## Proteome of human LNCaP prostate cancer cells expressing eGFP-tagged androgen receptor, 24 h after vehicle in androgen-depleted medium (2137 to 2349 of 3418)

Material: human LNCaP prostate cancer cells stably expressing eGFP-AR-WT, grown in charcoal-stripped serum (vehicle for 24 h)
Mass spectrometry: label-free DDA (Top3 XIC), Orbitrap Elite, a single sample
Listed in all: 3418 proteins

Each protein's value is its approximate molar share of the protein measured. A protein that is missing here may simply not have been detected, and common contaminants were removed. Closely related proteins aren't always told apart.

| Gene | Accession | Protein name | Abundance (ppm) |
| --- | --- | --- | --- |
| COPZ1 | P61923 | Coatomer subunit zeta-1 | 36 |
| GNL1 | P36915 | Guanine nucleotide-binding protein-like 1 | 36 |
| HAX1 | O00165 | HCLS1-associated protein X-1 | 36 |
| GCLM | P48507 | Glutamate--cysteine ligase regulatory subunit | 36 |
| PEPD | P12955 | Xaa-Pro dipeptidase | 36 |
| TAMM41 | Q96BW9 | Phosphatidate cytidylyltransferase, mitochondrial | 36 |
| GCAT | O75600 | 2-amino-3-ketobutyrate coenzyme A ligase, mitochondrial | 36 |
| TAX1BP3 | O14907 | Tax1-binding protein 3 | 36 |
| TMX4 | Q9H1E5 | Thioredoxin-related transmembrane protein 4 | 36 |
| DCUN1D5 | Q9BTE7 | DCN1-like protein 5 | 36 |
| COA4 | Q9NYJ1 | Cytochrome c oxidase assembly factor 4 homolog, mitochondrial | 36 |
| DNAJC8 | O75937 | DnaJ homolog subfamily C member 8 | 36 |
| IFT27 | Q9BW83 | Intraflagellar transport protein 27 homolog | 36 |
| MAP1S | Q66K74 | Microtubule-associated protein 1S | 35 |
| COA6 | Q5JTJ3 | Cytochrome c oxidase assembly factor 6 homolog | 35 |
| RELA | Q04206 | Transcription factor p65 | 35 |
| FYTTD1 | Q96QD9 | UAP56-interacting factor | 35 |
| STAM | Q92783 | Signal transducing adapter molecule 1 | 35 |
| PUM1 | Q14671 | Pumilio homolog 1 | 35 |
| DSC2 | Q02487 | Desmocollin-2 | 35 |
| MRPL27 | Q9P0M9 | Large ribosomal subunit protein bL27m | 35 |
| EIF1AX | P47813 | Eukaryotic translation initiation factor 1A, X-chromosomal | 35 |
| SBDS | Q9Y3A5 | Ribosome maturation protein SBDS | 35 |
| ARL3 | P36405 | ADP-ribosylation factor-like protein 3 | 35 |
| THUMPD1 | Q9NXG2 | THUMP domain-containing protein 1 | 35 |
| ATAD3B | Q5T9A4 | ATPase family AAA domain-containing protein 3B | 35 |
| ANXA4 | P09525 | Annexin A4 | 35 |
| LIG3 | P49916 | DNA ligase 3 | 35 |
| RNF126 | Q9BV68 | E3 ubiquitin-protein ligase RNF126 | 35 |
| ERBB2 | P04626 | Receptor tyrosine-protein kinase erbB-2 | 35 |
| DTD1 | Q8TEA8 | D-aminoacyl-tRNA deacylase 1 | 35 |
| MRM3 | Q9HC36 | rRNA methyltransferase 3, mitochondrial | 35 |
| SMARCD2 | Q92925 | SWI/SNF-related matrix-associated actin-dependent regulator of chromatin subfamily D member 2 | 35 |
| BROX | Q5VW32 | BRO1 domain-containing protein BROX | 35 |
| KNOP1 | Q1ED39 | Lysine-rich nucleolar protein 1 | 35 |
| HINT3 | Q9NQE9 | Adenosine 5'-monophosphoramidase HINT3 | 34 |
| TYSND1 | Q2T9J0 | Peroxisomal leader peptide-processing protease | 34 |
| DHRS7B | Q6IAN0 | Dehydrogenase/reductase SDR family member 7B | 34 |
| NKRF | O15226 | NF-kappa-B-repressing factor | 34 |
| CLNS1A | P54105 | Methylosome subunit pICln | 34 |
| SETD7 | Q8WTS6 | Histone-lysine N-methyltransferase SETD7 | 34 |
| ACSS2 | Q9NR19 | Acetyl-coenzyme A synthetase, cytoplasmic | 34 |
| DUSP3 | P51452 | Dual specificity protein phosphatase 3 | 34 |
| ABCD1 | P33897 | ATP-binding cassette sub-family D member 1 | 34 |
| GTF3C5 | Q9Y5Q8 | General transcription factor 3C polypeptide 5 | 34 |
| HOXB13 | Q92826 | Homeobox protein Hox-B13 | 34 |
| UTP4 | Q969X6 | U3 small nucleolar RNA-associated protein 4 homolog | 34 |
| DYNC1LI2 | O43237 | Cytoplasmic dynein 1 light intermediate chain 2 | 34 |
| EPN1 | Q9Y6I3 | Epsin-1 | 34 |
| RCOR1 | Q9UKL0 | REST corepressor 1 | 34 |
| TIMM21 | Q9BVV7 | Mitochondrial import inner membrane translocase subunit Tim21 | 34 |
| MARK2 | Q7KZI7 | Serine/threonine-protein kinase MARK2 | 33 |
| RAB6A | P20340 | Ras-related protein Rab-6A | 33 |
| PTPN23 | Q9H3S7 | Tyrosine-protein phosphatase non-receptor type 23 | 33 |
| SLC25A24 | Q6NUK1 | Mitochondrial adenyl nucleotide antiporter SLC25A24 | 33 |
| DYNLL2 | Q96FJ2 | Dynein light chain 2, cytoplasmic | 33 |
| BPNT2 | Q9NX62 | Golgi-resident adenosine 3',5'-bisphosphate 3'-phosphatase | 33 |
| CYB5B | O43169 | Cytochrome b5 type B | 33 |
| CSK | P41240 | Tyrosine-protein kinase CSK | 33 |
| MMTAG2 | Q9BU76 | Multiple myeloma tumor-associated protein 2 | 33 |
| SNRPG | P62308 | Small nuclear ribonucleoprotein G | 33 |
| RSF1 | Q96T23 | Remodeling and spacing factor 1 | 33 |
| USP3 | Q9Y6I4 | Ubiquitin carboxyl-terminal hydrolase 3 | 33 |
| SLC4A2 | P04920 | Anion exchange protein 2 | 33 |
| YY1 | P25490 | Transcriptional repressor protein YY1 | 33 |
| WNK1 | Q9H4A3 | Serine/threonine-protein kinase WNK1 | 33 |
| MACROD1 | Q9BQ69 | ADP-ribose glycohydrolase MACROD1 | 33 |
| MRPL17 | Q9NRX2 | Large ribosomal subunit protein bL17m | 33 |
| SLC29A1 | Q99808 | Equilibrative nucleoside transporter 1 | 33 |
| PRPSAP2 | O60256 | Phosphoribosyl pyrophosphate synthase-associated protein 2 | 32 |
| CASK | O14936 | Peripheral plasma membrane protein CASK | 32 |
| PPP4R2 | Q9NY27 | Serine/threonine-protein phosphatase 4 regulatory subunit 2 | 32 |
| SURF1 | Q15526 | Surfeit locus protein 1 | 32 |
| SYPL1 | Q16563 | Synaptophysin-like protein 1 | 32 |
| TEX264 | Q9Y6I9 | Testis-expressed protein 264 | 32 |
| AKAP9 | Q99996 | A-kinase anchor protein 9 | 32 |
| EXOSC7 | Q15024 | Exosome complex component RRP42 | 32 |
| SH3GLB2 | Q9NR46 | Endophilin-B2 | 32 |
| GLUL | P15104 | Glutamine synthetase | 32 |
| CUL1 | Q13616 | Cullin-1 | 32 |
| NFKB1 | P19838 | Nuclear factor NF-kappa-B p105 subunit | 32 |
| MRPL49 | Q13405 | Large ribosomal subunit protein mL49 | 32 |
| SYMPK | Q92797 | Symplekin | 32 |
| TIMM17B | O60830 | Mitochondrial import inner membrane translocase subunit Tim17-B | 32 |
| ATP6AP1 | Q15904 | V-type proton ATPase subunit S1 | 32 |
| AASS | Q9UDR5 | Alpha-aminoadipic semialdehyde synthase, mitochondrial | 32 |
| TMED5 | Q9Y3A6 | Transmembrane emp24 domain-containing protein 5 | 32 |
| PPP1R8 | Q12972 | Nuclear inhibitor of protein phosphatase 1 | 32 |
| ATOX1 | O00244 | Copper transport protein ATOX1 | 32 |
| HPF1 | Q9NWY4 | Histone PARylation factor 1 | 32 |
| PPAN | Q9NQ55 | Suppressor of SWI4 1 homolog | 32 |
| ACAD8 | Q9UKU7 | Isobutyryl-CoA dehydrogenase, mitochondrial | 32 |
| RHOT1 | Q8IXI2 | Mitochondrial Rho GTPase 1 | 31 |
| LAMTOR4 | Q0VGL1 | Ragulator complex protein LAMTOR4 | 31 |
| TMED3 | Q9Y3Q3 | Transmembrane emp24 domain-containing protein 3 | 31 |
| RCL1 | Q9Y2P8 | RNA 3'-terminal phosphate cyclase-like protein | 31 |
| DNAJB4 | Q9UDY4 | DnaJ homolog subfamily B member 4 | 31 |
| OSTF1 | Q92882 | Osteoclast-stimulating factor 1 | 31 |
| MECR | Q9BV79 | Enoyl-[acyl-carrier-protein] reductase, mitochondrial | 31 |
| TYMS | P04818 | Thymidylate synthase | 31 |
| DNAJC9 | Q8WXX5 | DnaJ homolog subfamily C member 9 | 31 |
| MRPL44 | Q9H9J2 | Large ribosomal subunit protein mL44 | 31 |
| EMC2 | Q15006 | ER membrane protein complex subunit 2 | 31 |
| SMARCB1 | Q12824 | SWI/SNF-related matrix-associated actin-dependent regulator of chromatin subfamily B member 1 | 31 |
| PPIH | O43447 | Peptidyl-prolyl cis-trans isomerase H | 31 |
| RDH13 | Q8NBN7 | Retinol dehydrogenase 13 | 31 |
| TIPRL | O75663 | TIP41-like protein | 31 |
| TIMM9 | Q9Y5J7 | Mitochondrial import inner membrane translocase subunit Tim9 | 31 |
| NCKAP1 | Q9Y2A7 | Nck-associated protein 1 | 31 |
| BLMH | Q13867 | Bleomycin hydrolase | 31 |
| CSTF1 | Q05048 | Cleavage stimulation factor subunit 1 | 31 |
| PPL | O60437 | Periplakin | 31 |
| AP3B1 | O00203 | AP-3 complex subunit beta-1 | 31 |
| MRPL21 | Q7Z2W9 | Large ribosomal subunit protein bL21m | 31 |
| COG1 | Q8WTW3 | Conserved oligomeric Golgi complex subunit 1 | 31 |
| CD2BP2 | O95400 | CD2 antigen cytoplasmic tail-binding protein 2 | 31 |
| LIN7C | Q9NUP9 | Protein lin-7 homolog C | 30 |
| POLR2E | P19388 | DNA-directed RNA polymerases I, II, and III subunit RPABC1 | 30 |
| SMPD1 | P17405 | Sphingomyelin phosphodiesterase | 30 |
| PQBP1 | O60828 | Polyglutamine-binding protein 1 | 30 |
| EPM2AIP1 | Q7L775 | EPM2A-interacting protein 1 | 30 |
| NACC1 | Q96RE7 | Nucleus accumbens-associated protein 1 | 30 |
| ZNF512 | Q96ME7 | Zinc finger protein 512 | 30 |
| TMX3 | Q96JJ7 | Protein disulfide-isomerase TMX3 | 30 |
| SIAE | Q9HAT2 | Sialate O-acetylesterase | 30 |
| SMNDC1 | O75940 | Survival of motor neuron-related-splicing factor 30 | 30 |
| COG3 | Q96JB2 | Conserved oligomeric Golgi complex subunit 3 | 30 |
| HMOX2 | P30519 | Heme oxygenase 2 | 30 |
| NSUN4 | Q96CB9 | 5-cytosine rRNA methyltransferase NSUN4 | 30 |
| PDCD10 | Q9BUL8 | Programmed cell death protein 10 | 30 |
| ARPC1B | O15143 | Actin-related protein 2/3 complex subunit 1B | 30 |
| PPID | Q08752 | Peptidyl-prolyl cis-trans isomerase D | 30 |
| GMPR2 | Q9P2T1 | GMP reductase 2 | 30 |
| LIPA | P38571 | Lysosomal acid lipase/cholesteryl ester hydrolase | 30 |
| CZIB | Q9NWV4 | CXXC motif containing zinc binding protein | 30 |
| CMC1 | Q7Z7K0 | COX assembly mitochondrial protein homolog | 30 |
| ESYT2 | A0FGR8 | Extended synaptotagmin-2 | 30 |
| CD47 | Q08722 | Leukocyte surface antigen CD47 | 30 |
| PIP4P1 | Q86T03 | Type 1 phosphatidylinositol 4,5-bisphosphate 4-phosphatase | 30 |
| KLK3 | P07288 | Prostate-specific antigen | 30 |
| SNX6 | Q9UNH7 | Sorting nexin-6 | 30 |
| TRMT1 | Q9NXH9 | tRNA (guanine(26)-N(2))-dimethyltransferase | 30 |
| MORF4L2 | Q15014 | Mortality factor 4-like protein 2 | 30 |
| MRPS7 | Q9Y2R9 | Small ribosomal subunit protein uS7m | 29 |
| GRN | P28799 | Progranulin | 29 |
| NECAP1 | Q8NC96 | Adaptin ear-binding coat-associated protein 1 | 29 |
| ATRX | P46100 | Transcriptional regulator ATRX | 29 |
| FOCAD | Q5VW36 | Focadhesin | 29 |
| RHOG | P84095 | Rho-related GTP-binding protein RhoG | 29 |
| DDX56 | Q9NY93 | Probable ATP-dependent RNA helicase DDX56 | 29 |
| BCKDK | O14874 | Branched-chain alpha-ketoacid dehydrogenase kinase | 29 |
| NUDCD3 | Q8IVD9 | NudC domain-containing protein 3 | 29 |
| UBLCP1 | Q8WVY7 | Ubiquitin-like domain-containing CTD phosphatase 1 | 29 |
| MIX23 | Q4VC31 | Protein MIX23 | 29 |
| FAM50A | Q14320 | Protein FAM50A | 29 |
| STX7 | O15400 | Syntaxin-7 | 29 |
| EBP | Q15125 | 3-beta-hydroxysteroid-Delta(8),Delta(7)-isomerase | 29 |
| EXOSC6 | Q5RKV6 | Exosome complex component MTR3 | 29 |
| YKT6 | O15498 | Synaptobrevin homolog YKT6 | 29 |
| ZC3H4 | Q9UPT8 | Zinc finger CCCH domain-containing protein 4 | 29 |
| VPS13C | Q709C8 | Intermembrane lipid transfer protein VPS13C | 29 |
| TCERG1 | O14776 | Transcription elongation regulator 1 | 29 |
| PPP1R10 | Q96QC0 | Serine/threonine-protein phosphatase 1 regulatory subunit 10 | 29 |
| CLN5 | O75503 | Bis(monoacylglycero)phosphate synthase CLN5 | 29 |
| WTAP | Q15007 | Pre-mRNA-splicing regulator WTAP | 28 |
| AQR | O60306 | RNA helicase aquarius | 28 |
| TRMT1L | Q7Z2T5 | tRNA (guanine(27)-N(2))-dimethyltransferase | 28 |
| RBM47 | A0AV96 | RNA-binding protein 47 | 28 |
| NDUFA2 | O43678 | NADH dehydrogenase [ubiquinone] 1 alpha subcomplex subunit 2 | 28 |
| NELFA | Q9H3P2 | Negative elongation factor A | 28 |
| GTF2E2 | P29084 | Transcription initiation factor IIE subunit beta | 28 |
| ASS1 | P00966 | Argininosuccinate synthase | 28 |
| PHYH | O14832 | Phytanoyl-CoA dioxygenase, peroxisomal | 28 |
| ARPC4 | P59998 | Actin-related protein 2/3 complex subunit 4 | 28 |
| CERT1 | Q9Y5P4 | Ceramide transfer protein | 28 |
| PON2 | Q15165 | Serum paraoxonase/arylesterase 2 | 28 |
| EMC8 | O43402 | ER membrane protein complex subunit 8 | 28 |
| NDUFS5 | O43920 | NADH dehydrogenase [ubiquinone] iron-sulfur protein 5 | 28 |
| H6PD | O95479 | GDH/6PGL endoplasmic bifunctional protein | 28 |
| TMEM87A | Q8NBN3 | Transmembrane protein 87A | 28 |
| PRPSAP1 | Q14558 | Phosphoribosyl pyrophosphate synthase-associated protein 1 | 28 |
| LRSAM1 | Q6UWE0 | E3 ubiquitin-protein ligase LRSAM1 | 28 |
| ZNRD2 | O60232 | Protein ZNRD2 | 28 |
| SEL1L | Q9UBV2 | Protein sel-1 homolog 1 | 28 |
| ARHGEF12 | Q9NZN5 | Rho guanine nucleotide exchange factor 12 | 28 |
| RAB5A | P20339 | Ras-related protein Rab-5A | 28 |
| SETD3 | Q86TU7 | Actin-histidine N-methyltransferase | 28 |
| ACP2 | P11117 | Lysosomal acid phosphatase | 28 |
| NHERF2 | Q15599 | Na(+)/H(+) exchange regulatory cofactor NHE-RF2 | 28 |
| TMEM70 | Q9BUB7 | Transmembrane protein 70, mitochondrial | 28 |
| RPAP3 | Q9H6T3 | RNA polymerase II-associated protein 3 | 27 |
| ISOC2 | Q96AB3 | Isochorismatase domain-containing protein 2 | 27 |
| COPE | O14579 | Coatomer subunit epsilon | 27 |
| NDUFB4 | O95168 | NADH dehydrogenase [ubiquinone] 1 beta subcomplex subunit 4 | 27 |
| AAK1 | Q2M2I8 | AP2-associated protein kinase 1 | 27 |
| MIPEP | Q99797 | Mitochondrial intermediate peptidase | 27 |
| AARSD1 | Q9BTE6 | Alanyl-tRNA editing protein Aarsd1 | 27 |
| AKAP8L | Q9ULX6 | A-kinase anchor protein 8-like | 27 |
| ABAT | P80404 | 4-aminobutyrate aminotransferase, mitochondrial | 27 |
| NDC1 | Q9BTX1 | Nucleoporin NDC1 | 27 |
| RABL6 | Q3YEC7 | Rab-like protein 6 | 27 |
| ZFPL1 | O95159 | Zinc finger protein-like 1 | 27 |
| APPL2 | Q8NEU8 | DCC-interacting protein 13-beta | 27 |
| UBR4 | Q5T4S7 | E3 ubiquitin-protein ligase UBR4 | 27 |
| GULP1 | Q9UBP9 | PTB domain-containing engulfment adapter protein 1 | 27 |
| MPZL1 | O95297 | Myelin protein zero-like protein 1 | 27 |
| SNAP29 | O95721 | Synaptosomal-associated protein 29 | 27 |
| PDCD6 | O75340 | Programmed cell death protein 6 | 27 |
| PMS2 | P54278 | Mismatch repair endonuclease PMS2 | 27 |
| SYAP1 | Q96A49 | Synapse-associated protein 1 | 27 |
| CPSF3 | Q9UKF6 | Cleavage and polyadenylation specificity factor subunit 3 | 27 |
| KLC2 | Q9H0B6 | Kinesin light chain 2 | 27 |
| TRAPPC3 | O43617 | Trafficking protein particle complex subunit 3 | 27 |